Proteome of naive mouse embryonic stem cells (E14TG2a) before epiblast-like cell induction (rows 1–399 of 7196)

Mouse E14TG2a embryonic stem cells were profiled in their starting naive pluripotent state, just before being switched into conditions that convert them to epiblast-like cells. Whole-cell lysates were measured by label-free proteomics. These cells model the pre-implantation epiblast of the mouse embryo.

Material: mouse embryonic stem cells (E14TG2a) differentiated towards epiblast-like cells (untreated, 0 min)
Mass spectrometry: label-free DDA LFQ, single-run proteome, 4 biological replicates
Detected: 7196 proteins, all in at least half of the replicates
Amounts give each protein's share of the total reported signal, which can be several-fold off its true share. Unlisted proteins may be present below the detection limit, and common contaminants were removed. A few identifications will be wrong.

gene,share (%)
Hspa8,1
Hsp90ab1,0.96
Eef1a1,0.91
H4c1,0.87
Gapdh,0.74
Tuba1b,0.72
Pkm,0.69
Eno1,0.69
Actb,0.66
Tubb4b,0.63
H2bc7/H2bc3/Hist1h2bp/…,0.63
Hsp90aa1,0.57
Eef2,0.54
Hspd1,0.52
Ncl,0.49
Atp5f1a,0.44
Hist1h2af/H2ac25/H2ac12,0.44
Aldoa,0.42
Eif4a1,0.39
Atp5f1b,0.38
Hspa4,0.35
Ppia,0.34
Hnrnpu,0.33
Trim28,0.32
Cltc,0.29
Hspa9,0.29
Prdx1,0.29
Cct8,0.28
Stip1,0.28
Ywhae,0.28
Ckb,0.28
Rps3,0.28
Hnrnpk,0.28
Tkt,0.28
Vcp,0.27
Rpl3,0.27
Pgk1,0.26
Rpl4,0.26
Ran,0.26
Fasn,0.26
Cct2,0.25
Mybbp1a,0.25
Cct4,0.25
Uba1,0.25
Rack1,0.25
Ddx5,0.24
Pdia3,0.24
Cct3,0.24
Rps4x,0.24
Lap3,0.24
Cfl1,0.24
Rps3a,0.24
Hsp90b1,0.24
Dync1h1,0.23
Slc25a5,0.23
Npm1,0.23
Rpl6,0.22
Lmnb1,0.22
Gpi,0.22
Fkbp4,0.22
Mdh2,0.22
Kpnb1,0.22
Hspa5,0.22
Tcp1,0.22
Mcm3,0.21
Hspb1,0.21
Rps2,0.21
Rpl7a,0.21
Tpm3,0.21
Pabpc1,0.21
Acly,0.2
Rpsa,0.2
Cct5,0.2
Eef1g,0.2
Hnrnpa1,0.2
Rplp0,0.2
Tdh,0.2
Ldha,0.2
Hnrnpm,0.2
Cct6a,0.2
Rpl7,0.2
H1-3,0.19
Msh6,0.19
Rps9,0.19
Rps19,0.19
Asns,0.19
Rpl10a,0.18
Dhx9,0.18
Ddx39b,0.18
Sptan1,0.18
Rps16,0.18
P4hb,0.18
Parp1,0.18
Mthfd1,0.18
Ywhaz,0.18
Hnrnpa3,0.18
Cse1l,0.18
Rps5,0.18
Hnrnpa2b1,0.18
Ass1,0.18
Eif3a,0.17
Cct7,0.17
Uba52,0.17
Rps18,0.17
Rcc2,0.17
Mcm5,0.17
Ahcy,0.17
Snrnp200,0.17
Gdi2,0.16
Sptbn1,0.16
Mcm6,0.16
Nme2,0.16
Rps13,0.16
Pgam1,0.16
Rps12,0.16
Flna,0.16
Tpi1,0.16
Cad,0.16
Pcbp1,0.16
Gart,0.16
Hnrnpl,0.16
Top2a,0.16
Canx,0.16
Pcna,0.16
Eif5a,0.16
Msh2,0.16
Cand1,0.15
Igf2bp1,0.15
Prpf8,0.15
Rpl8,0.15
Sfpq,0.15
Rps11,0.15
Eprs1,0.15
Vim,0.15
Impdh2,0.15
Vdac1,0.15
Ptbp1,0.15
Rps7,0.15
H1-5,0.15
Rps6,0.15
Actn4,0.14
Iqgap1,0.14
Anp32a,0.14
Ywhag,0.14
Xpo1,0.14
Calr,0.14
Pa2g4,0.14
Aco2,0.14
Mcm4,0.14
Lrpprc,0.14
Sod1,0.14
Rpl5,0.14
Rpl23,0.14
Ddx21,0.14
Ppp2r1a,0.14
Rpl17,0.13
Phb1,0.13
Tubb5,0.13
Serbp1,0.13
Pfn1,0.13
Tpr,0.13
Paics,0.13
Etfa,0.13
Nasp,0.13
Idh1,0.13
Rps8,0.13
Ddx3x,0.13
Mcm2,0.13
Rpl13a,0.13
Rpl13,0.13
Rpl27,0.13
Tubb2b,0.13
Rpl11,0.13
Hnrnpd,0.12
Aldh2,0.12
Aars1,0.12
Ezr,0.12
Rpl31,0.12
Eef1d,0.12
Eef1b,0.12
Mcm7,0.12
Hnrnph1,0.12
Hnrnpc,0.12
Rpl23a,0.12
Ipo5,0.12
Hmgb1,0.12
Uba2,0.12
Atp1a1,0.12
Ldhb,0.12
Rpl15,0.12
Shmt2,0.12
Phb2,0.12
Atic,0.11
Glud1,0.11
Taldo1,0.11
Hnrnpa0,0.11
Rpl18a,0.11
Hspe1,0.11
Tln1,0.11
Pgd,0.11
Rpl35a,0.11
Fscn1,0.11
Myh9,0.11
Ssb,0.11
Hk2,0.11
Got1,0.11
Ywhaq,0.11
Flnb,0.11
Rpl14,0.11
Nop56,0.11
Psmd2,0.11
Rpl9,0.1
Cacybp,0.1
Rpl34,0.1
Rpn1,0.1
Upp1,0.1
Fbl,0.1
Rbbp7,0.1
Mif,0.1
Akap12,0.1
Eif4g1,0.1
Rpl28,0.1
Hnrnpf,0.1
Akr1b1,0.1
Prdx6,0.1
Prdx2,0.098
Ddb1,0.098
Rpl18,0.098
Eif2s3x,0.098
Macf1,0.097
Rps20,0.097
Iars1,0.096
Txn,0.095
Ptma,0.095
Vars1,0.095
Rpl12,0.094
Khsrp,0.094
Rpl10,0.093
Gsta4,0.093
Ctnna1,0.093
Sae1,0.089
Prmt1,0.089
Dars1,0.089
Matr3,0.089
Sf3b3,0.089
Ganab,0.089
Rps25,0.089
Prpf19,0.088
Trap1,0.088
Apex1,0.087
Nop58,0.087
Actn1,0.087
H3-3a/H3-5,0.087
Eftud2,0.087
Rpl26,0.087
G3bp1,0.087
Tmsb10,0.087
Mdn1,0.087
Tufm,0.086
Prep,0.086
Got2,0.085
Rps10,0.085
Psmd1,0.084
Alpl,0.084
Bcat1,0.083
Eif2s2,0.083
Ruvbl1,0.083
Eif3c,0.082
Idh2,0.082
Pdia4,0.082
Rpl19,0.082
Snd1,0.082
Eif3b,0.082
Rpl30,0.081
Rplp2,0.081
Eif2s1,0.08
Rars1,0.08
Ktn1,0.08
Park7,0.08
Ftl1,0.08
Hmgb2,0.079
Fkbp3,0.079
Rps26,0.079
Gars1,0.079
Pfas,0.079
Ranbp2,0.079
Lrrc59,0.078
Ahsa1,0.078
Dnmt1,0.078
Adh5,0.078
Tpt1,0.078
Supt16h,0.077
Sdha,0.077
Pebp1,0.077
Usp9x,0.077
Chd4,0.077
Rpl24,0.077
Rplp1,0.077
Ptges3,0.076
Slc25a3,0.076
Usp7,0.075
Uqcrc2,0.075
Lars1,0.075
Rpl21,0.075
Fubp3,0.074
Psmd11,0.074
Psmc2,0.074
H2az2/H2az1,0.074
Atp2a2,0.074
Hnrnpab,0.073
Rps23,0.073
Gcn1,0.073
Tardbp,0.072
Hsph1,0.072
Smarca5,0.072
Ruvbl2,0.072
Immt,0.072
Abce1,0.072
Huwe1,0.071
Nedd4,0.071
Ppa1,0.071
Ppp1ca,0.07
Psmc3,0.07
Pdcd11,0.07
Rbbp4,0.07
Sf3b1,0.07
Uqcrc1,0.07
Cs,0.07
Set,0.07
Srsf1,0.07
Syncrip,0.069
Yars,0.069
Kars1,0.069
Cul4b,0.069
Fus,0.069
Nono,0.069
Tars1,0.069
Psat1,0.068
Vdac2,0.068
Pcbp2,0.068
Rpl36a,0.068
Dhx15,0.067
Nudc,0.067
Mars1,0.067
Psmc5,0.067
Usp5,0.066
Ilf3,0.065
Pfkp,0.065
Naca,0.065
Psma7,0.065
Eif3l,0.065
Sf3a1,0.065
Atp5pd,0.065
Smc2,0.064
Qars1,0.064
Ctnnb1,0.064
Fabp3,0.064
Lig1,0.064
Rpl27a,0.063
Smarcc1,0.063
Ddx17,0.063
Fh,0.063
Cap1,0.062
Atp5f1c,0.062
Smc3,0.062
Mthfd1l,0.062
Tnpo1,0.062
Rpl37a,0.061
Arhgdia,0.061
Ube2l3,0.061
Numa1,0.061
Npepps,0.06
Psma1,0.06
Rps17,0.06
Dkc1,0.06
Dut,0.06
Gmps,0.059
Atp6v1a,0.059
Glo1,0.059
Hnrnpr,0.059
St13,0.059
Mat2a,0.059
Hyou1,0.058
Macroh2a1,0.058
Psmc4,0.058
Pdia6,0.058
Mdh1,0.058
Srsf7,0.058
Kpna2,0.058
Ssrp1,0.058
Sars1,0.057
U2af2,0.057
Copa,0.057
Gstp1,0.057
Nars1,0.057
G3bp2,0.056
Caprin1,0.056
Ube2n,0.056
Map4,0.056

Chaperones (Hspa8, Hsp90ab1), translation elongation factors, histones, glycolytic enzymes and cytoskeletal proteins dominate the top of the list, as expected for a fast-growing cultured cell. Trim28 and Ckb, both highly expressed in pluripotent cells, also rank among the most abundant proteins. Values are each protein's share of the total protein signal, not absolute amounts.